**GPNMB Glycoprotein nmb in Equus caballus**

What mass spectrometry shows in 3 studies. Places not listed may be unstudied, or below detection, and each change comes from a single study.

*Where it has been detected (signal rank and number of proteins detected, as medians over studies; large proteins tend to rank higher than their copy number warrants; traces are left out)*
- myofibroblasts | #170 of 3200 (1 study)
- articular cartilage | #790 of 3000 (1 study)
- superficial digital flexor tendon | #1200 of 4600 (1 study)
- deep digital flexor tendon | #1200 of 3900 (1 study)
- common digital extensor tendon | #1300 of 3800 (1 study)